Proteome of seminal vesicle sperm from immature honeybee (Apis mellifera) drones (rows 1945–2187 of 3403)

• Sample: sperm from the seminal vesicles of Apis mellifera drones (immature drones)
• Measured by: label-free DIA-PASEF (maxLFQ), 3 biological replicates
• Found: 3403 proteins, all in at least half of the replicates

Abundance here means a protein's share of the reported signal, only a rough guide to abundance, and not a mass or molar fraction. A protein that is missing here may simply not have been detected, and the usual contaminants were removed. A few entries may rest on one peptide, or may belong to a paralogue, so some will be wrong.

rank	gene_or_accession	accession	protein	share (ppm)	detected_in
1945	LOC100577697	A0A7M7IK08	Uncharacterized protein LOC100577697 isoform X2	58	3/3
1946	LOC408642	A0A7M7MWL0	NAD kinase 2, mitochondrial	58	3/3
1947	410414	A0A7M7R7N9	116 kDa U5 small nuclear ribonucleoprotein component	58	3/3
1948	LOC550703	A0A7M7GZR4	Dephospho-CoA kinase domain-containing protein	58	3/3
1949	LOC550956	A0A7M7H0Z5	ATP-dependent (S)-NAD(P)H-hydrate dehydratase	58	3/3
1950	411503	A0A7M7R7X7	Histone deacetylase	57	3/3
1951	LOC552037	A0A7M7LPE8	POC1 centriolar protein homolog A isoform X2	57	3/3
1952	A0A7M7H1P0	A0A7M7H1P0	Endoplasmic reticulum-Golgi intermediate compartment protein 2	57	3/3
1953	412015	A0A7M7H5F5	6-pyruvoyl tetrahydrobiopterin synthase	57	3/3
1954	100576447	A0A7M6UGU0	DNA damage-regulated autophagy modulator protein 2-like	57	3/3
1955	411088	A0A7M7IFE2	maleylacetoacetate isomerase	57	3/3
1956	409521	A0A7M7R5W6	Hsp70-binding protein 1	57	3/3
1957	LOC413569	A0A7M7MTN7	protein-tyrosine-phosphatase	57	3/3
1958	A0A7M7GK45	A0A7M7GK45	Ufm1-specific protease 2 isoform X2	57	3/3
1959	LOC413138	A0A7M7GZR3	Phospholipid-transporting ATPase	57	3/3
1960	LOC409363	A0A7M7IU46	Gamma-soluble NSF attachment protein	57	3/3
1961	LOC113219012	A0A7M7MNU2	Hydrocephalus-inducing protein homolog	57	3/3
1962	A0A7M6UF19	A0A7M6UF19	glutathione transferase	57	3/3
1963	A0A7M7H2U6	A0A7M7H2U6	Endothelial differentiation-related factor 1 homolog isoform X2	57	3/3
1964	ecd	A0A7M6UH50	Protein SGT1 homolog ecdysoneless	57	2/3
1965	Snf	A0A7M6UD80	U1 small nuclear ribonucleoprotein A	57	3/3
1966	552776	A0A7M7TFY9	Signal recognition particle subunit SRP68	57	3/3
1967	A0A7M7H5V0	A0A7M7H5V0	Huntingtin-interacting protein 1 isoform X1	57	3/3
1968	Obp13	A0A7M6UMJ2	OBP13	57	3/3
1969	LOC412880	A0A7M7MN65	Myotubularin-related protein 9	57	2/3
1970	552134	A0A7M7GIZ7	riboflavin kinase	57	3/3
1971	A0A7M7TG30	A0A7M7TG30	Synaptobrevin homolog YKT6	56	3/3
1972	A0A7M7R3N9	A0A7M7R3N9	Glutamine-dependent NAD(+) synthetase	56	3/3
1973	A0A7M7GV25	A0A7M7GV25	Dynein light chain Tctex-type	56	3/3
1974	LOC552569	A0A7M7GQK9	Atypical kinase COQ8B, mitochondrial isoform X1	56	3/3
1975	413915	A0A7M7R936	Golgi SNAP receptor complex member 1	56	3/3
1976	LOC100577967	A0A7M7GAQ8	Uncharacterized protein LOC100577967	56	3/3
1977	551578	A0A7M7R7Q4	Dolichyl-phosphate-mannose--protein mannosyltransferase	56	3/3
1978	551528	A0A7M7IPJ7	Thymosin beta isoform X2	56	3/3
1979	A0A7M7GIL4	A0A7M7GIL4	Mitochondrial import inner membrane translocase subunit Tim17-A	56	3/3
1980	LOC413025	A0A7M7GY25	Peroxidasin	56	3/3
1981	406098	A0A7M7L475	Translation initiation factor 2 isoform X1	56	3/3
1982	725501	A0A7M7SRM3	Deoxyuridine 5'-triphosphate nucleotidohydrolase	56	3/3
1983	A0A7M7G8Q3	A0A7M7G8Q3	Ubiquitin-like modifier-activating enzyme ATG7	56	3/3
1984	727480	A0A7M7LMA2	CDK5 regulatory subunit-associated protein 3	56	3/3
1985	726571	A0A7M7G2H3	Venom acid phosphatase Acph-1	56	3/3
1986	A0A7M7GXW9	A0A7M7GXW9	RING-type E3 ubiquitin transferase	56	3/3
1987	LOC411158	A0A7M7L5S5	Leucine-rich repeat-containing protein 24	56	3/3
1988	552324	A0A7M7R8P2	Ubiquitin carboxyl-terminal hydrolase	56	3/3
1989	LOC726759	A0A7M7IJC3	Partitioning defective 3 homolog	56	3/3
1990	LOC410678	A0A7M7R6F0	Uncharacterized protein LOC410678	55	3/3
1991	A0A7M7H008	A0A7M7H008	Protein croquemort	55	3/3
1992	100578061	A0A7M7GBD2	Late cornified envelope-like proline-rich protein 1	55	3/3
1993	726145	A0A7M7M5V7	E2 ubiquitin-conjugating enzyme	55	3/3
1994	LOC411849	A0A7M7SRV4	sulfite oxidase	55	3/3
1995	LOC413441	A0A7M7LPI2	DnaJ homolog subfamily C member 3	55	3/3
1996	LOC727375	A0A7M7L7V0	ankyrin repeat and MYND domain-containing protein 2	55	3/3
1997	LOC412610	A0A7M7MLX9	Glutathione synthetase	55	3/3
1998	102656291	A0A7M7LMH4	Coiled-coil domain-containing protein 115	55	3/3
1999	LOC408298	A0A7M7GUU9	Pumilio homolog 2 isoform X1	55	2/3
2000	LOC724929	A0A7M7G214	non-specific serine/threonine protein kinase	55	3/3
2001	LOC100577113	A0A7M7MW00	Uncharacterized protein LOC100577113 isoform X2	55	3/3
2002	A0A7M7LMB0	A0A7M7LMB0	RUS family member 1	55	3/3
2003	550992	A0A7M7TFL7	Thioredoxin reductase-like selenoprotein T homolog CG3887	54	3/3
2004	725918	A0A7M7M5T0	Large ribosomal subunit protein mL53	54	3/3
2005	LOC102653840	A0A7M7GW34	Uncharacterized protein LOC102653840	54	3/3
2006	412159	A0A7M7GLF7	Pre-mRNA-splicing factor SYF1	54	3/3
2007	A0A7M7IKR5	A0A7M7IKR5	Wolframin isoform X2	54	3/3
2008	LOC411396	A0A7M7IJ74	Neprilysin-4 isoform X3	54	3/3
2009	LOC100577065	A0A7M7M5H7	Lymphocyte expansion molecule-like	54	3/3
2010	LOC408562	A0A7M7IK33	Uncharacterized protein LOC408562 isoform X1	54	3/3
2011	A0A7M7IL61	A0A7M7IL61	RNA helicase aquarius isoform X2	54	3/3
2012	A0A7M7GSJ8	A0A7M7GSJ8	NSFL1 cofactor p47 isoform X1	54	3/3
2013	LOC725047	A0A7M7G247	Nucleolin 1 isoform X1	54	3/3
2014	LOC724215	A0A7M7L0L6	DNA topoisomerase 2	54	3/3
2015	552261	A0A7M7RAP1	EF-hand domain-containing protein D2 homolog	54	3/3
2016	LOC725244	A0A7M7MQL1	Mitochondrial Rho GTPase	54	3/3
2017	412708	A0A7M7RA22	Calcyclin-binding protein	54	3/3
2018	LOC552435	A0A7M7SS83	alpha-1,2-Mannosidase	54	3/3
2019	A0A7M7IJT9	A0A7M7IJT9	Cytochrome c oxidase assembly protein COX15 homolog isoform X3	54	3/3
2020	LOC412540	A0A7M7L3G6	Carcinine transporter	54	3/3
2021	LOC412851	A0A7M7KZB1	Lysophospholipase D GDPD1-like isoform X4	54	2/3
2022	412097	A0A7M7R9K7	AP-3 complex subunit delta-1	54	3/3
2023	100578161	A0A7M7H482	Apoptotic chromatin condensation inducer in the nucleus	53	3/3
2024	551784	A0A7M7R879	Arp2/3 complex 34 kDa subunit	53	3/3
2025	P19039	P19039	Elongation factor 1-alpha	53	3/3
2026	551415	A0A7M7GXM3	NIF3-like protein 1	53	3/3
2027	552256	A0A7M7GLP4	Peroxisomal membrane protein PEX14	53	3/3
2028	552758	A0A7M7R8T9	Retinol dehydrogenase 12	53	3/3
2029	A0A7M7MPH1	A0A7M7MPH1	RING-type domain-containing protein	53	3/3
2030	413977	A0A7M7R7F0	Calsyntenin-1	53	3/3
2031	LOC724971	A0A7M7G228	limulus clotting factor C	53	3/3
2032	LOC725189	A0A7M7MWG8	Protein bric-a-brac 2 isoform X1	53	3/3
2033	413869	A0A7M7R6Y5	Retinol dehydrogenase 11	53	3/3
2034	A0A7M7GVP9	A0A7M7GVP9	Septin-7 isoform X5	53	3/3
2035	409951	A0A7M7R5W8	39S ribosomal protein L20, mitochondrial	53	3/3
2036	551992	A0A7M7TFY8	rRNA 2'-O-methyltransferase fibrillarin	53	3/3
2037	LOC411554	A0A7M7R5C8	RCC1-like G exchanging factor-like protein isoform X1	53	3/3
2038	LOC725733	A0A7M7GJK0	Uncharacterized protein C14orf119	53	3/3
2039	LOC552495	A0A7M7RBV0	ATP-binding cassette sub-family D member 3	53	3/3
2040	LOC724494	A0A7M7FXP1	Peptide-methionine (R)-S-oxide reductase	53	3/3
2041	413781	A0A7M7R902	SURF1-like protein	52	3/3
2042	A0A7M7KZF2	A0A7M7KZF2	Dehydrogenase/reductase SDR family protein 7-like isoform X1	52	3/3
2043	551126	A0A7M7GSV0	Protein FAM162B	52	3/3
2044	552332	A0A7M7RBI0	PC4 and SFRS1-interacting protein	52	3/3
2045	LOC551284	A0A7M7GSK6	COP9 signalosome complex subunit 4	52	3/3
2046	LOC413746	A0A7M7TFN7	Adrenodoxin	52	3/3
2047	A0A7M7GZA0	A0A7M7GZA0	Coronin	52	3/3
2048	726955	A0A7M7GIM8	Rhythmically expressed gene 2 protein	52	3/3
2049	LOC551908	A0A7M7MUL1	Cilia- and flagella-associated protein 47 isoform X1	52	3/3
2050	LOC113218556	A0A7M7MK91	Glutamic acid-rich protein-like	52	3/3
2051	LOC411405	A0A7M7MLH4	Uncharacterized protein LOC411405 isoform X1	52	3/3
2052	413739	A0A7M7IM28	Synaptic vesicle glycoprotein 2C isoform X1	52	3/3
2053	726480	A0A7M7FZ31	Large ribosomal subunit protein mL54	52	3/3
2054	LOC727243	A0A7M7G911	Uncharacterized protein LOC727243	52	3/3
2055	A0A7M7R6K6	A0A7M7R6K6	Mitochondrial coenzyme A transporter SLC25A42	52	3/3
2056	A0A7M7M4M3	A0A7M7M4M3	Ubiquitin carboxyl-terminal hydrolase 47	52	3/3
2057	A0A7M7LN66	A0A7M7LN66	Ubiquitin-like protease family profile domain-containing protein	52	3/3
2058	LOC552491	A0A7M7MLE9	Equilibrative nucleoside transporter 1 isoform X4	52	3/3
2059	411335	A0A7M7LMR5	Transmembrane protein 199	52	3/3
2060	LOC411734	A0A7M7GUB1	Valine--tRNA ligase	52	3/3
2061	AGLU2	A0A8U1BZI5	alpha-glucosidase	52	3/3
2062	LOC100576439	A0A7M7MNL4	Coiled-coil domain-containing protein 40	52	3/3
2063	LOC113219319	A0A7M7MVP2	Uncharacterized protein LOC113219319	52	3/3
2064	LOC725555	A0A7M7L666	Eukaryotic peptide chain release factor subunit 1	52	3/3
2065	A0A7M7H685	A0A7M7H685	SGTA homodimerisation domain-containing protein	52	3/3
2066	LOC724443	A0A7M7MMG1	Lysophospholipid acyltransferase 5	52	3/3
2067	LOC102654610	A0A7M7MVA9	Putative hydroxypyruvate isomerase	52	3/3
2068	LOC413815	A0A7M7H5C7	CCA tRNA nucleotidyltransferase 1, mitochondrial	52	3/3
2069	727071	A0A7M7G9W6	Acylglycerol kinase, mitochondrial	52	3/3
2070	A0A7M7GXV6	A0A7M7GXV6	Mitochondrial import inner membrane translocase subunit Tim23 isoform X3	52	3/3
2071	Chmp1	A0A7M6UGK3	Chromatin modifying protein 1	51	3/3
2072	LOC100576392	A0A7M7GJ62	Transcriptional regulator Myc-B isoform X2	51	3/3
2073	LOC409065	A0A7M7GT36	TAR DNA-binding protein 43 isoform X4	51	3/3
2074	LOC412379	A0A7M7GKH7	P-type Cu(+) transporter	51	3/3
2075	100576831	A0A7M7IHQ6	Protein lifeguard 2	51	3/3
2076	LOC412884	A0A7M7MRK9	AP-1 complex subunit gamma	51	3/3
2077	725796	A0A7M7H2U4	palmitoyl-protein hydrolase	51	3/3
2078	LOC724927	A0A7M7L2L1	Importin-5	51	3/3
2079	LOC100576326	A0A7M7IGQ7	Phenoloxidase-activating factor 2 isoform X1	51	3/3
2080	LOC552386	A0A7M7IMP7	Anamorsin homolog	51	2/3
2081	LOC551560	A0A7M7GZ47	Cytochrome P450 6k1	51	3/3
2082	LOC552781	A0A7M7R8U9	H/ACA ribonucleoprotein complex subunit 2-like protein	51	3/3
2083	LOC411908	A0A7M7MKZ7	Protein ABHD16A	51	3/3
2084	LOC552471	A0A7M7GPA0	Large ribosomal subunit protein mL52	51	3/3
2085	LOC410482	A0A7M7TF32	Adenylosuccinate lyase	51	3/3
2086	LOC102655050	A0A7M7L4U8	rRNA methyltransferase 1, mitochondrial	51	3/3
2087	LOC726980	A0A7M7L409	Uncharacterized protein LOC726980	51	3/3
2088	LOC413169	A0A7M7R8A0	Presenilin	51	3/3
2089	A0A7M7GT41	A0A7M7GT41	Golgi apparatus membrane protein TVP23 homolog	51	3/3
2090	A0A7M7GS03	A0A7M7GS03	Striatin-3 isoform X3	51	3/3
2091	408650	A0A7M7R5F9	Inositol oxygenase	51	3/3
2092	LOC412055	A0A7M7GTV7	Tripeptidyl-peptidase 2	51	3/3
2093	411778	A0A7M7R8I1	RNA-binding protein 8A	50	3/3
2094	413139	A0A7M7GW29	phenylalanine--tRNA ligase	50	3/3
2095	410395	A0A7M7R4G9	Chromobox protein homolog 1	50	3/3
2096	408493	A0A7M7R2Q4	Uncharacterized protein LOC408493	50	3/3
2097	LOC413947	A0A7M7MRF9	Sodium leak channel non-selective protein	50	3/3
2098	412041	A0A7M7R7I5	non-specific serine/threonine protein kinase	50	3/3
2099	552237	A0A7M7R8L9	Transmembrane protein 242	50	3/3
2100	A0A7M7LQM9	A0A7M7LQM9	Sestrin-1	50	3/3
2101	A0A7M7FYM6	A0A7M7FYM6	Uncharacterized protein LOC724872 isoform X2	50	3/3
2102	410492	A0A7M7GTV9	Cytochrome P450 9e2	50	3/3
2103	LOC552556	A0A7M7R8W9	Arginase	50	3/3
2104	LOC551666	A0A7M7GRE2	Double-stranded RNA-binding protein Staufen homolog 2 isoform X3	50	3/3
2105	A0A7M7GMK2	A0A7M7GMK2	D-3-phosphoglycerate dehydrogenase	50	3/3
2106	412666	A0A7M7GAN8	Serine/threonine-protein phosphatase PGAM5, mitochondrial	50	3/3
2107	LOC724391	A0A7M7MKK9	A disintegrin and metalloproteinase with thrombospondin motifs 7	50	3/3
2108	LOC100577753	A0A7M7MW17	Uncharacterized protein LOC100577753	50	3/3
2109	726579	A0A7M7G8P2	Lipid scramblase CLPTM1L	50	3/3
2110	100577702	A0A7M7GB32	Large ribosomal subunit protein uL11m	50	3/3
2111	A0A7M7R5B1	A0A7M7R5B1	Biotin--protein ligase isoform X1	50	3/3
2112	LOC409796	A0A7M7R9P3	Eukaryotic translation initiation factor 3 subunit J	50	3/3
2113	726495	A0A7M7LIH2	Protein D2	50	3/3
2114	LOC552307	A0A7M7MX59	arginine--tRNA ligase	50	3/3
2115	409435	A0A7M7TEX5	Phosphatidylinositol-binding clathrin assembly protein unc-11 isoform X5	50	3/3
2116	725578	A0A7M7IK10	Uncharacterized protein LOC725578 isoform X2	50	3/3
2117	725854	A0A7M7FZP9	Large ribosomal subunit protein mL37	49	3/3
2118	724705	A0A7M7IMC1	A-kinase anchor protein 14	49	3/3
2119	410062	A0A7M7R4A9	Mitochondrial folate transporter/carrier	49	3/3
2120	LOC727407	A0A7M7MRE7	Cohesin subunit SA-2 isoform X2	49	3/3
2121	408418	A0A7M7R4I8	AP-2 complex subunit mu	49	3/3
2122	A0A7M7GTW2	A0A7M7GTW2	RNA-binding protein with serine-rich domain 1	49	3/3
2123	725630	A0A7M7LMM3	Tubulin-specific chaperone A	49	3/3
2124	551954	A0A7M7R9X1	26S proteasome non-ATPase regulatory subunit 10	49	3/3
2125	LOC100578660	A0A7M7MS00	Eukaryotic translation initiation factor 2 subunit 2	49	3/3
2126	725102	A0A7M7G0W8	Protein dpy-30 homolog	49	3/3
2127	412549	A0A7M7R639	Large ribosomal subunit protein bL17m	49	3/3
2128	A0A7M7GYV8	A0A7M7GYV8	Group XV phospholipase A2 isoform X2	49	3/3
2129	LOC113219109	A0A7M7MQU4	Dynein heavy chain 7, axonemal-like	49	3/3
2130	LOC410918	A0A7M7MK64	Protein tramtrack, alpha isoform isoform X1	49	3/3
2131	LOC552329	A0A7M7R8F6	Choline transporter-like protein	49	3/3
2132	409877	A0A7M7GUP0	Myeloid leukemia factor isoform X2	49	3/3
2133	LOC102653693	A0A7M7MM61	Uncharacterized protein LOC102653693	49	3/3
2134	413336	A0A7M7R6E5	ADP-dependent glucokinase	49	3/3
2135	408866	A0A7M7R331	Uncharacterized aarF domain-containing protein kinase 1	49	3/3
2136	A0A7M7IIG5	A0A7M7IIG5	Protein lin-7 homolog	49	3/3
2137	550671	A0A7M7GM85	CLIP domain-containing serine protease	49	3/3
2138	552200	A0A7M7RBI8	Probable histone-binding protein Caf1 isoform X2	49	3/3
2139	102656136	A0A7M7GL97	Prefoldin subunit 4	49	3/3
2140	ND6	A0A0S2LSJ1	NADH dehydrogenase subunit 6	49	3/3
2141	LOC725923	A0A7M7MR59	protein kinase C	49	3/3
2142	102656425	A0A7M7GTL0	CDGSH iron-sulfur domain-containing protein 3, mitochondrial	48	3/3
2143	413959	A0A7M7GY61	Multidrug resistance-associated protein 4	48	3/3
2144	LOC725362	A0A7M7L4H3	Protein arginine N-methyltransferase 1 isoform X1	48	3/3
2145	A0A7M7FXW7	A0A7M7FXW7	Histone H2A	48	3/3
2146	LOC100577963	A0A7M7GLN4	Charged multivesicular body protein 7	48	3/3
2147	LOC113219283	A0A7M7MV37	ATP synthase mitochondrial F1 complex assembly factor 1	48	3/3
2148	A0A7M7G9T8	A0A7M7G9T8	Calexcitin-2	48	3/3
2149	LOC551344	A0A7M7MTN1	Probable chitinase 2	48	3/3
2150	LOC409278	A0A7M7R3H9	Apolipoprotein D	48	3/3
2151	724366	A0A7M7G9Z3	Ras-related protein Rap-2a	48	3/3
2152	LOC551279	A0A7M7GRJ3	Zinc finger CCCH domain-containing protein 11A	48	3/3
2153	LOC725061	A0A7M7LKI9	Uncharacterized protein LOC725061	48	3/3
2154	LOC725438	A0A7M7SPQ9	Protein I'm not dead yet-like	48	3/3
2155	107965322	A0A7M7M5A5	Gamma-interferon-inducible lysosomal thiol reductase	48	3/3
2156	726733	A0A7M7G060	Cysteine-rich protein 1	48	3/3
2157	LOC725357	A0A7M7GRY7	Uncharacterized protein LOC725357	48	3/3
2158	LOC413318	A0A7M7L203	Metastasis-associated protein MTA3 isoform X4	48	3/3
2159	LOC552293	A0A7M7L2G0	Sialin	47	3/3
2160	LOC100578281	A0A7M7MW93	Rab3 GTPase-activating protein non-catalytic subunit isoform X1	47	3/3
2161	LOC107965674	A0A7M7IJD4	39S ribosomal protein L55, mitochondrial	47	3/3
2162	412064	A0A7M7R9K0	Probable U2 small nuclear ribonucleoprotein A'	47	3/3
2163	A0A6F8Z587	A0A6F8Z587	Protein disulfide-isomerase TMX3	47	3/3
2164	LOC412784	A0A7M7R959	Mitochondrial intermediate peptidase	47	3/3
2165	411704	A0A7M7TFD6	Guanine nucleotide-binding protein G(I) subunit alpha	47	3/3
2166	LOC408862	A0A7M7L1R1	procollagen-proline 4-dioxygenase	47	3/3
2167	LOC100578298	A0A7M7IFT2	Probable serine/threonine-protein kinase DDB_G0283337 isoform X3	47	3/3
2168	724128	A0A7M7LQF8	Actin-related protein 2/3 complex subunit 5	47	3/3
2169	LOC408953	A0A7M7ML78	Peroxidase isoform X3	47	3/3
2170	LOC412607	A0A7M7GU80	Uncharacterized protein LOC412607 isoform X2	47	2/3
2171	408748	A0A7M7GRK9	Transmembrane protein 11, mitochondrial	47	3/3
2172	A0A7M7GJ98	A0A7M7GJ98	fructose-bisphosphatase	47	3/3
2173	A0A7M7GXK4	A0A7M7GXK4	Golgi apparatus protein 1 isoform X2	47	3/3
2174	A0A7M7LNL1	A0A7M7LNL1	cystathionine gamma-lyase	47	3/3
2175	LOC102654345	A0A7M7GPI9	Uncharacterized protein C6orf203 homolog	47	3/3
2176	LOC113219411	A0A7M7MWU5	Uncharacterized protein LOC113219411	47	3/3
2177	A0A7M7GSW9	A0A7M7GSW9	Complex III assembly factor LYRM7	47	3/3
2178	LOC411978	A0A7M7L4T5	Myrosinase 1	47	3/3
2179	A0A7M7L560	A0A7M7L560	Nucleoporin SEH1 isoform X2	47	3/3
2180	LOC413005	A0A7M7GQJ6	Protein NDRG3 isoform X1	47	2/3
2181	411197	A0A7M7GWI4	Dynein light chain 1, axonemal	47	3/3
2182	550885	A0A7M7R7E2	Nicotinate phosphoribosyltransferase	47	3/3
2183	411011	A0A7M7R568	Adenylate cyclase-stimulating G alpha protein	47	3/3
2184	LOC551028	A0A7M6UQB3	Probable cytochrome P450 6a14	46	3/3
2185	552802	A0A7M7RAT1	COX assembly mitochondrial protein	46	3/3
2186	409342	A0A7M7IQF5	ADP-ribosylation factor-related protein 1	46	3/3
2187	LOC550857	A0A7M7IJT2	Protein enhancer of sevenless 2B	46	3/3